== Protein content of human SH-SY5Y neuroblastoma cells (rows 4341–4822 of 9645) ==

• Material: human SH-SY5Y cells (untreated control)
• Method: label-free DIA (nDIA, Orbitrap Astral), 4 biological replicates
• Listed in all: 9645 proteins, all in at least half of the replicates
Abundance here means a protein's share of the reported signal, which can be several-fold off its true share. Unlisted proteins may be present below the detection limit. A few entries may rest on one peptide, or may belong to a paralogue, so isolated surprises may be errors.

4341. ASPM [Q8IZT6] — 24 ppm
4342. DVL1 [O14640] — 24 ppm
4343. NT5DC3 [Q86UY8] — 24 ppm
4344. CAPN7 [Q9Y6W3] — 24 ppm
4345. LRRC20 [Q8TCA0] — 24 ppm
4346. EAPP [Q56P03] — 24 ppm
4347. HDAC8 [Q9BY41] — 24 ppm
4348. IGSF8 [Q969P0] — 24 ppm
4349. FAM120C [Q9NX05] — 24 ppm
4350. TIMM10 [P62072] — 24 ppm
4351. AGO3 [Q9H9G7] — 24 ppm
4352. THNSL1 [Q8IYQ7] — 24 ppm
4353. KBTBD2 [Q8IY47] — 24 ppm
4354. DYM [Q7RTS9] — 24 ppm
4355. MAP3K4 [Q9Y6R4] — 24 ppm
4356. MORC3 [Q14149] — 24 ppm
4357. MT-ND4 [P03905] — 24 ppm
4358. FRYL [O94915] — 23 ppm
4359. NDUFAF1 [Q9Y375] — 23 ppm
4360. PDK1 [Q15118] — 23 ppm
4361. SPECC1L [Q69YQ0] — 23 ppm
4362. SETD3 [Q86TU7] — 23 ppm
4363. UBE2L6 [O14933] — 23 ppm
4364. GOSR1 [O95249] — 23 ppm
4365. UBXN6 [Q9BZV1] — 23 ppm
4366. MIER1 [Q8N108] — 23 ppm
4367. TPPP3 [Q9BW30] — 23 ppm
4368. TMSB15B [A0A087X1C1] — 23 ppm
4369. SBNO2 [Q9Y2G9] — 23 ppm
4370. GABPB2 [Q8TAK5] — 23 ppm
4371. CECR2 [Q9BXF3] — 23 ppm
4372. MPHOSPH8 [Q99549] — 23 ppm
4373. NUDT15 [Q9NV35] — 23 ppm
4374. CRAT [P43155] — 23 ppm
4375. ZCCHC9 [Q8N567] — 23 ppm
4376. TLK2 [Q86UE8] — 23 ppm
4377. TTC28 [Q96AY4] — 23 ppm
4378. ZZEF1 [O43149] — 23 ppm
4379. DUS2 [Q9NX74] — 23 ppm
4380. SHROOM3 [Q8TF72] — 23 ppm
4381. PRKAB1 [Q9Y478] — 23 ppm
4382. DHTKD1 [Q96HY7] — 23 ppm
4383. ANKZF1 [Q9H8Y5] — 23 ppm
4384. VPS37A [Q8NEZ2] — 23 ppm
4385. CIT [O14578] — 23 ppm
4386. ANKMY2 [Q8IV38] — 23 ppm
4387. SLC25A40 [Q8TBP6] — 23 ppm
4388. DDX51 [Q8N8A6] — 23 ppm
4389. CD200 [P41217] — 23 ppm
4390. DYNLL2 [Q96FJ2] — 23 ppm
4391. METTL2B [Q6P1Q9] — 23 ppm
4392. NSUN4 [Q96CB9] — 23 ppm
4393. COMMD7 [Q86VX2] — 23 ppm
4394. TSPYL5 [Q86VY4] — 23 ppm
4395. BRD7 [Q9NPI1] — 23 ppm
4396. DYNLT1 [P63172] — 23 ppm
4397. CFAP298 [P57076] — 23 ppm
4398. KDM1B [Q8NB78] — 23 ppm
4399. RALBP1 [Q15311] — 23 ppm
4400. UBAP2 [Q5T6F2] — 23 ppm
4401. UBB/UBC [P0CG47] — 23 ppm
4402. CHPF2 [Q9P2E5] — 23 ppm
4403. BRD2 [P25440] — 23 ppm
4404. VAT1L [Q9HCJ6] — 23 ppm
4405. TMEM179B [Q7Z7N9] — 23 ppm
4406. GALC [P54803] — 23 ppm
4407. ZNF362 [Q5T0B9] — 23 ppm
4408. RBBP6 [Q7Z6E9] — 23 ppm
4409. CC2D1B [Q5T0F9] — 23 ppm
4410. MAPKAPK2 [P49137] — 23 ppm
4411. ITGA6 [P23229] — 23 ppm
4412. TMEM132A [Q24JP5] — 23 ppm
4413. CDC45 [O75419] — 23 ppm
4414. IVNS1ABP [Q9Y6Y0] — 23 ppm
4415. WIPI2 [Q9Y4P8] — 23 ppm
4416. NFIC [P08651] — 23 ppm
4417. TWSG1 [Q9GZX9] — 23 ppm
4418. GNPAT [O15228] — 23 ppm
4419. TBPL1 [P62380] — 23 ppm
4420. YTHDF1 [Q9BYJ9] — 23 ppm
4421. TMEM229A [B2RXF0] — 23 ppm
4422. LRRC75A [Q8NAA5] — 23 ppm
4423. TAF2 [Q6P1X5] — 23 ppm
4424. SLC30A1 [Q9Y6M5] — 23 ppm
4425. KMT2A [Q03164] — 23 ppm
4426. APOOL [Q6UXV4] — 23 ppm
4427. MTIF2 [P46199] — 23 ppm
4428. TRIM2 [Q9C040] — 23 ppm
4429. SLU7 [O95391] — 23 ppm
4430. TANC1 [Q9C0D5] — 23 ppm
4431. INTS10 [Q9NVR2] — 23 ppm
4432. ARMCX2 [Q7L311] — 23 ppm
4433. KBTBD11 [O94819] — 23 ppm
4434. AGPAT5 [Q9NUQ2] — 23 ppm
4435. MYO9B [Q13459] — 23 ppm
4436. BAZ2A [Q9UIF9] — 23 ppm
4437. SP3 [Q02447] — 23 ppm
4438. MED11 [Q9P086] — 23 ppm
4439. ARL15 [Q9NXU5] — 23 ppm
4440. SRFBP1 [Q8NEF9] — 23 ppm
4441. RMC1 [Q96DM3] — 23 ppm
4442. TENM3 [Q9P273] — 23 ppm
4443. LAMC1 [P11047] — 23 ppm
4444. SCGN [O76038] — 23 ppm
4445. NCOR2 [Q9Y618] — 23 ppm
4446. RAB12 [Q6IQ22] — 23 ppm
4447. TDP1 [Q9NUW8] — 23 ppm
4448. CUTC [Q9NTM9] — 23 ppm
4449. CDC26 [Q8NHZ8] — 23 ppm
4450. ZNF787 [Q6DD87] — 23 ppm
4451. RAB33B [Q9H082] — 23 ppm
4452. PARP2 [Q9UGN5] — 23 ppm
4453. TXNIP [Q9H3M7] — 23 ppm
4454. LHFPL2 [Q6ZUX7] — 23 ppm
4455. CCDC88A [Q3V6T2] — 23 ppm
4456. COQ9 [O75208] — 23 ppm
4457. PMF1 [Q6P1K2] — 23 ppm
4458. EML1 [O00423] — 23 ppm
4459. CCNB2 [O95067] — 23 ppm
4460. CD81 [P60033] — 23 ppm
4461. GSTM2 [P28161] — 23 ppm
4462. HPS6 [Q86YV9] — 23 ppm
4463. KATNA1 [O75449] — 23 ppm
4464. PDE4DIP [Q5VU43] — 23 ppm
4465. GOLGA7 [Q7Z5G4] — 23 ppm
4466. MPHOSPH6 [Q99547] — 23 ppm
4467. STK38L [Q9Y2H1] — 23 ppm
4468. ZBTB10 [Q96DT7] — 23 ppm
4469. PEX5 [P50542] — 23 ppm
4470. ZNG1A [Q9BRT8] — 23 ppm
4471. CD99L2 [Q8TCZ2] — 23 ppm
4472. GLCCI1 [Q86VQ1] — 23 ppm
4473. WDR37 [Q9Y2I8] — 23 ppm
4474. LYRM4 [Q9HD34] — 23 ppm
4475. EEA1 [Q15075] — 22 ppm
4476. DACH1 [Q9UI36] — 22 ppm
4477. USP22 [Q9UPT9] — 22 ppm
4478. ACBD5 [Q5T8D3] — 22 ppm
4479. GNB1L [Q9BYB4] — 22 ppm
4480. VAMP2 [P63027] — 22 ppm
4481. RTL1 [A6NKG5] — 22 ppm
4482. SMUG1 [Q53HV7] — 22 ppm
4483. PPFIA1 [Q13136] — 22 ppm
4484. ZFP91 [Q96JP5] — 22 ppm
4485. MINDY3 [Q9H8M7] — 22 ppm
4486. PARVB [Q9HBI1] — 22 ppm
4487. PHLDB1 [Q86UU1] — 22 ppm
4488. KMT2B [Q9UMN6] — 22 ppm
4489. PDF [Q9HBH1] — 22 ppm
4490. SLC38A1 [Q9H2H9] — 22 ppm
4491. MIS18A [Q9NYP9] — 22 ppm
4492. HSPA12A [O43301] — 22 ppm
4493. RPUSD2 [Q8IZ73] — 22 ppm
4494. GON7 [Q9BXV9] — 22 ppm
4495. TLE5 [Q08117] — 22 ppm
4496. CHAF1A [Q13111] — 22 ppm
4497. RAB3A [P20336] — 22 ppm
4498. GOLPH3 [Q9H4A6] — 22 ppm
4499. TM9SF1 [O15321] — 22 ppm
4500. BRD8 [Q9H0E9] — 22 ppm
4501. DSCC1 [Q9BVC3] — 22 ppm
4502. ECD [O95905] — 22 ppm
4503. NEFL [P07196] — 22 ppm
4504. THG1L [Q9NWX6] — 22 ppm
4505. ELP6 [Q0PNE2] — 22 ppm
4506. FIBP [O43427] — 22 ppm
4507. CAB39L [Q9H9S4] — 22 ppm
4508. MPRIP [Q6WCQ1] — 22 ppm
4509. ARAP3 [Q8WWN8] — 22 ppm
4510. SEMA4C [Q9C0C4] — 22 ppm
4511. NSL1 [Q96IY1] — 22 ppm
4512. LIN28B [Q6ZN17] — 22 ppm
4513. DCAF16 [Q9NXF7] — 22 ppm
4514. TBC1D22A [Q8WUA7] — 22 ppm
4515. PACS2 [Q86VP3] — 22 ppm
4516. WDR45B [Q5MNZ6] — 22 ppm
4517. REXO4 [Q9GZR2] — 22 ppm
4518. SMAD9 [O15198] — 22 ppm
4519. BICD2 [Q8TD16] — 22 ppm
4520. PLEKHF2 [Q9H8W4] — 22 ppm
4521. RPP14 [O95059] — 22 ppm
4522. UHRF2 [Q96PU4] — 22 ppm
4523. CMTM3 [Q96MX0] — 22 ppm
4524. BRI3BP [Q8WY22] — 22 ppm
4525. ABCC5 [O15440] — 22 ppm
4526. EMSY [Q7Z589] — 22 ppm
4527. MSANTD2 [Q6P1R3] — 22 ppm
4528. SHC1 [P29353] — 22 ppm
4529. NR2F2 [P24468] — 22 ppm
4530. MED4 [Q9NPJ6] — 22 ppm
4531. SNUPN [O95149] — 22 ppm
4532. TNIP1 [Q15025] — 22 ppm
4533. RPAP1 [Q9BWH6] — 22 ppm
4534. ADD2 [P35612] — 22 ppm
4535. PEX1 [O43933] — 22 ppm
4536. XPNPEP3 [Q9NQH7] — 22 ppm
4537. INTS8 [Q75QN2] — 22 ppm
4538. ARHGEF18 [A0A590UK10] — 22 ppm
4539. MICAL3 [Q7RTP6] — 22 ppm
4540. CC2D1A [Q6P1N0] — 22 ppm
4541. TSC2 [P49815] — 22 ppm
4542. ALG11 [Q2TAA5] — 22 ppm
4543. CHID1 [Q9BWS9] — 22 ppm
4544. MAGOH [P61326] — 22 ppm
4545. NPY [P01303] — 22 ppm
4546. CDCA5 [Q96FF9] — 22 ppm
4547. RERE [Q9P2R6] — 22 ppm
4548. PPP4R3B [Q5MIZ7] — 22 ppm
4549. PACSIN3 [Q9UKS6] — 22 ppm
4550. MED14 [O60244] — 22 ppm
4551. BICD1 [Q96G01] — 22 ppm
4552. HELZ [P42694] — 22 ppm
4553. CHMP2B [Q9UQN3] — 22 ppm
4554. FADS1 [O60427] — 22 ppm
4555. KIF3B [O15066] — 22 ppm
4556. CHD2 [O14647] — 22 ppm
4557. SURF2 [Q15527] — 22 ppm
4558. INTS6 [Q9UL03] — 21 ppm
4559. VPS39 [Q96JC1] — 21 ppm
4560. WDR35 [Q9P2L0] — 21 ppm
4561. FBLIM1 [Q8WUP2] — 21 ppm
4562. TSSC4 [Q9Y5U2] — 21 ppm
4563. PYGO2 [Q9BRQ0] — 21 ppm
4564. DENND2A [Q9ULE3] — 21 ppm
4565. TAF5 [Q15542] — 21 ppm
4566. DPCD [Q9BVM2] — 21 ppm
4567. FKBP14 [Q9NWM8] — 21 ppm
4568. ZBED1 [O96006] — 21 ppm
4569. SMARCD3 [Q6STE5] — 21 ppm
4570. ARB2A [Q8WUF8] — 21 ppm
4571. AURKB [Q96GD4] — 21 ppm
4572. GSE1 [Q14687] — 21 ppm
4573. MAGED1 [Q9Y5V3] — 21 ppm
4574. WDR81 [Q562E7] — 21 ppm
4575. SMARCA2 [P51531] — 21 ppm
4576. RAB9A [P51151] — 21 ppm
4577. USP34 [Q70CQ2] — 21 ppm
4578. MTMR9 [Q96QG7] — 21 ppm
4579. YTHDC2 [Q9H6S0] — 21 ppm
4580. WASF1 [Q92558] — 21 ppm
4581. ZYG11B [Q9C0D3] — 21 ppm
4582. WDR76 [Q9H967] — 21 ppm
4583. GPN3 [Q9UHW5] — 21 ppm
4584. SLC22A17 [Q8WUG5] — 21 ppm
4585. ABCB4 [P21439] — 21 ppm
4586. GIT2 [Q14161] — 21 ppm
4587. DNAH7 [Q8WXX0] — 21 ppm
4588. EPM2AIP1 [Q7L775] — 21 ppm
4589. WDFY1 [Q8IWB7] — 21 ppm
4590. MT-ND5 [P03915] — 21 ppm
4591. HSD17B8 [Q92506] — 21 ppm
4592. SRCAP [Q6ZRS2] — 21 ppm
4593. MBLAC2 [Q68D91] — 21 ppm
4594. SCFD2 [Q8WU76] — 21 ppm
4595. TRUB2 [O95900] — 21 ppm
4596. USP36 [Q9P275] — 21 ppm
4597. VPS53 [Q5VIR6] — 21 ppm
4598. ELMO2 [Q96JJ3] — 21 ppm
4599. RAMACL [A0A3B3IU46] — 21 ppm
4600. KDM3A [Q9Y4C1] — 21 ppm
4601. C6orf47 [O95873] — 21 ppm
4602. SLC25A12 [O75746] — 21 ppm
4603. SETD1A [O15047] — 21 ppm
4604. OSBPL1A [Q9BXW6] — 21 ppm
4605. OGFOD3 [Q6PK18] — 21 ppm
4606. COL6A2 [P12110] — 21 ppm
4607. TCEAL3 [Q969E4] — 21 ppm
4608. FBXO38 [Q6PIJ6] — 21 ppm
4609. ATP11C [Q8NB49] — 21 ppm
4610. SETD7 [Q8WTS6] — 21 ppm
4611. NUSAP1 [Q9BXS6] — 21 ppm
4612. SLMAP [Q14BN4] — 21 ppm
4613. MAP4K5 [Q9Y4K4] — 21 ppm
4614. STARD3NL [O95772] — 21 ppm
4615. DNA2 [P51530] — 21 ppm
4616. MICALL1 [Q8N3F8] — 21 ppm
4617. MARK1 [Q9P0L2] — 21 ppm
4618. ABCB10 [Q9NRK6] — 21 ppm
4619. SNX15 [Q9NRS6] — 21 ppm
4620. C19orf25 [Q9UFG5] — 21 ppm
4621. MED27 [Q6P2C8] — 21 ppm
4622. CCDC137 [Q6PK04] — 21 ppm
4623. PLEKHM2 [Q8IWE5] — 21 ppm
4624. UBP1 [Q9NZI7] — 21 ppm
4625. RMDN3 [Q96TC7] — 21 ppm
4626. NEU1 [Q99519] — 21 ppm
4627. HOMER3 [Q9NSC5] — 21 ppm
4628. RPS6KA1 [Q15418] — 21 ppm
4629. NSMCE1 [Q8WV22] — 21 ppm
4630. CBX2 [Q14781] — 21 ppm
4631. AMZ2 [Q86W34] — 21 ppm
4632. ABLIM1 [O14639] — 21 ppm
4633. ZNF668 [Q96K58] — 21 ppm
4634. TNRC6C [Q9HCJ0] — 21 ppm
4635. DMAC2 [Q9NW81] — 21 ppm
4636. NUDT4B [A0A024RBG1] — 21 ppm
4637. OTUD7B [Q6GQQ9] — 21 ppm
4638. ITPRIP [Q8IWB1] — 21 ppm
4639. RRAS [P10301] — 21 ppm
4640. FBLL1 [A6NHQ2] — 21 ppm
4641. SRXN1 [Q9BYN0] — 21 ppm
4642. IRF3 [Q14653] — 21 ppm
4643. LYSMD1 [Q96S90] — 21 ppm
4644. RPP25L [Q8N5L8] — 21 ppm
4645. IKBKG [Q9Y6K9] — 21 ppm
4646. MRTFB [Q9ULH7] — 21 ppm
4647. NOL8 [Q76FK4] — 21 ppm
4648. CANT1 [Q8WVQ1] — 21 ppm
4649. MPV17 [P39210] — 21 ppm
4650. UBR1 [Q8IWV7] — 21 ppm
4651. ARIH1 [Q9Y4X5] — 21 ppm
4652. PPP2R5A [Q15172] — 21 ppm
4653. ZSWIM8 [A7E2V4] — 21 ppm
4654. STEAP3 [Q658P3] — 21 ppm
4655. EEF1AKMT4 [P0DPD7] — 21 ppm
4656. NMRAL1 [Q9HBL8] — 21 ppm
4657. GPR107 [Q5VW38] — 21 ppm
4658. FBXO7 [Q9Y3I1] — 21 ppm
4659. MAPKAPK3 [Q16644] — 21 ppm
4660. URGCP [Q8TCY9] — 21 ppm
4661. PRPF18 [Q99633] — 21 ppm
4662. BOLA1 [Q9Y3E2] — 21 ppm
4663. B3GLCT [Q6Y288] — 21 ppm
4664. ZNF592 [Q92610] — 21 ppm
4665. SEPHS2 [Q99611] — 21 ppm
4666. RSBN1L [Q6PCB5] — 21 ppm
4667. FHL2 [Q14192] — 21 ppm
4668. FBXL12 [Q9NXK8] — 21 ppm
4669. TRAFD1 [O14545] — 21 ppm
4670. ZNF318 [Q5VUA4] — 21 ppm
4671. DDX55 [Q8NHQ9] — 21 ppm
4672. RETSAT [Q6NUM9] — 21 ppm
4673. SLC25A44 [Q96H78] — 21 ppm
4674. SLC25A15 [Q9Y619] — 21 ppm
4675. ISG15 [P05161] — 20 ppm
4676. GPSM1 [Q86YR5] — 20 ppm
4677. UBIAD1 [Q9Y5Z9] — 20 ppm
4678. ARID4B [Q4LE39] — 20 ppm
4679. ZNF48 [Q96MX3] — 20 ppm
4680. NVL [O15381] — 20 ppm
4681. UTP14C [Q5TAP6] — 20 ppm
4682. SUPT7L [O94864] — 20 ppm
4683. COL6A1 [P12109] — 20 ppm
4684. CETN2 [P41208] — 20 ppm
4685. POMK [Q9H5K3] — 20 ppm
4686. SETMAR [Q53H47] — 20 ppm
4687. ATG5 [Q9H1Y0] — 20 ppm
4688. ALG10 [Q5BKT4] — 20 ppm
4689. NOVA1 [P51513] — 20 ppm
4690. FAM177A1 [Q8N128] — 20 ppm
4691. BAG4 [O95429] — 20 ppm
4692. FAM8A1 [Q9UBU6] — 20 ppm
4693. PXN [P49023] — 20 ppm
4694. ZNF593 [O00488] — 20 ppm
4695. CBX4 [O00257] — 20 ppm
4696. AGAP1 [Q9UPQ3] — 20 ppm
4697. PHKB [Q93100] — 20 ppm
4698. SALL3 [Q9BXA9] — 20 ppm
4699. GNL3L [Q9NVN8] — 20 ppm
4700. QSOX2 [Q6ZRP7] — 20 ppm
4701. STAT2 [P52630] — 20 ppm
4702. GDAP2 [Q9NXN4] — 20 ppm
4703. SMAD3 [P84022] — 20 ppm
4704. GPC6 [Q9Y625] — 20 ppm
4705. CARMIL2 [Q6F5E8] — 20 ppm
4706. UBE2E1 [P51965] — 20 ppm
4707. TWNK [Q96RR1] — 20 ppm
4708. RAB23 [Q9ULC3] — 20 ppm
4709. ELMO1 [Q92556] — 20 ppm
4710. USP28 [Q96RU2] — 20 ppm
4711. MACO1 [Q8N5G2] — 20 ppm
4712. CHML [P26374] — 20 ppm
4713. CYTH2 [Q99418] — 20 ppm
4714. GTF2H4 [Q92759] — 20 ppm
4715. ZNF768 [Q9H5H4] — 20 ppm
4716. METTL9 [Q9H1A3] — 20 ppm
4717. PDE4B [Q07343] — 20 ppm
4718. TENM2 [Q9NT68] — 20 ppm
4719. MAX [P61244] — 20 ppm
4720. SYT1 [P21579] — 20 ppm
4721. ATG2B [Q96BY7] — 20 ppm
4722. FAM168B [A1KXE4] — 20 ppm
4723. GEMIN7 [Q9H840] — 20 ppm
4724. MAPK8 [P45983] — 20 ppm
4725. ZNF292 [O60281] — 20 ppm
4726. CASKIN2 [Q8WXE0] — 20 ppm
4727. RRM2B [Q7LG56] — 20 ppm
4728. MCOLN3 [Q8TDD5] — 20 ppm
4729. WDR55 [Q9H6Y2] — 20 ppm
4730. MED6 [O75586] — 20 ppm
4731. ANKLE2 [Q86XL3] — 20 ppm
4732. MFGE8 [Q08431] — 20 ppm
4733. PROX1 [Q92786] — 20 ppm
4734. NCKIPSD [Q9NZQ3] — 20 ppm
4735. ERCC1 [P07992] — 20 ppm
4736. AGA [P20933] — 20 ppm
4737. IBA57 [Q5T440] — 20 ppm
4738. AUH [Q13825] — 20 ppm
4739. ZNF384 [Q8TF68] — 20 ppm
4740. TASOR2 [Q5VWN6] — 20 ppm
4741. F13A1 [P00488] — 20 ppm
4742. LMO7 [Q8WWI1] — 20 ppm
4743. PLXNA1 [Q9UIW2] — 20 ppm
4744. AP1G2 [O75843] — 20 ppm
4745. F8A1 [P23610] — 20 ppm
4746. CCM2 [Q9BSQ5] — 20 ppm
4747. MAPT [P10636] — 20 ppm
4748. ACAD8 [Q9UKU7] — 20 ppm
4749. UBE2H [P62256] — 20 ppm
4750. SYNJ1 [O43426] — 20 ppm
4751. ZNF281 [Q9Y2X9] — 20 ppm
4752. PIGO [Q8TEQ8] — 20 ppm
4753. DNAJC17 [Q9NVM6] — 20 ppm
4754. MTFR1L [Q9H019] — 20 ppm
4755. FOXJ3 [Q9UPW0] — 20 ppm
4756. AKR1B10 [O60218] — 20 ppm
4757. AFF4 [Q9UHB7] — 20 ppm
4758. AAR2 [Q9Y312] — 20 ppm
4759. NFKB2 [Q00653] — 20 ppm
4760. SH3BGRL2 [Q9UJC5] — 20 ppm
4761. PRXL2B [Q8TBF2] — 20 ppm
4762. RWDD4 [Q6NW29] — 20 ppm
4763. PCOLCE [Q15113] — 20 ppm
4764. SPATS2 [Q86XZ4] — 20 ppm
4765. CEP290 [O15078] — 20 ppm
4766. SHKBP1 [Q8TBC3] — 20 ppm
4767. NAA16 [Q6N069] — 20 ppm
4768. GLDC [P23378] — 20 ppm
4769. OS9 [Q13438] — 20 ppm
4770. CHRD [Q9H2X0] — 20 ppm
4771. PRKAR1B [P31321] — 20 ppm
4772. RPL36AL [Q969Q0] — 20 ppm
4773. AKT2 [P31751] — 20 ppm
4774. GAL [P22466] — 20 ppm
4775. INTS14 [Q96SY0] — 20 ppm
4776. VPS50 [Q96JG6] — 20 ppm
4777. HIRA [P54198] — 20 ppm
4778. VARS2 [Q5ST30] — 20 ppm
4779. ERI1 [Q8IV48] — 20 ppm
4780. DYNC2I2 [Q96EX3] — 20 ppm
4781. RPP40 [O75818] — 20 ppm
4782. ZNF830 [Q96NB3] — 20 ppm
4783. NOL4L [Q96MY1] — 20 ppm
4784. LAMTOR2 [Q9Y2Q5] — 20 ppm
4785. SBF1 [O95248] — 20 ppm
4786. TAF6L [Q9Y6J9] — 20 ppm
4787. TAOK3 [Q9H2K8] — 20 ppm
4788. CASP2 [P42575] — 20 ppm
4789. CCNT1 [O60563] — 20 ppm
4790. CNBP [P62633] — 20 ppm
4791. MICU1 [Q9BPX6] — 20 ppm
4792. MED13L [Q71F56] — 20 ppm
4793. SLC39A7 [Q92504] — 20 ppm
4794. NEPRO [Q6NW34] — 20 ppm
4795. NCS1 [P62166] — 20 ppm
4796. NUF2 [Q9BZD4] — 20 ppm
4797. KIF20B [Q96Q89] — 20 ppm
4798. ZNF629 [Q9UEG4] — 19 ppm
4799. REPIN1 [Q9BWE0] — 19 ppm
4800. FTL [P02792] — 19 ppm
4801. CDH24 [Q86UP0] — 19 ppm
4802. TBKBP1 [A7MCY6] — 19 ppm
4803. CEP41 [Q9BYV8] — 19 ppm
4804. NAXD [Q8IW45] — 19 ppm
4805. SGTB [Q96EQ0] — 19 ppm
4806. SLC1A4 [P43007] — 19 ppm
4807. IFT74 [Q96LB3] — 19 ppm
4808. ZNF346 [Q9UL40] — 19 ppm
4809. ACTR1B [P42025] — 19 ppm
4810. POP7 [O75817] — 19 ppm
4811. VCAN [P13611] — 19 ppm
4812. IGSF3 [O75054] — 19 ppm
4813. CAMK4 [Q16566] — 19 ppm
4814. SCRN2 [Q96FV2] — 19 ppm
4815. TIMP2 [P16035] — 19 ppm
4816. APBB1 [O00213] — 19 ppm
4817. L1CAM [P32004] — 19 ppm
4818. SMC5 [Q8IY18] — 19 ppm
4819. DSG2 [Q14126] — 19 ppm
4820. PHLDB2 [Q86SQ0] — 19 ppm
4821. FCSK [Q8N0W3] — 19 ppm
4822. MITD1 [Q8WV92] — 19 ppm